Title: MGAL_10B047496 (Actin-related protein 2/3 complex subunit 4) in Mytilus galloprovincialis

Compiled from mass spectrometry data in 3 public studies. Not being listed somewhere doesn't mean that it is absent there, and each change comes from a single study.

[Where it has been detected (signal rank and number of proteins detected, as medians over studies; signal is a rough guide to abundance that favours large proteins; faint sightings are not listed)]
hemocytes: no. 220 of 1100 (1 study)
gill: no. 740 of 3600 (1 study)
oocytes: no. 1700 of 2700 (1 study)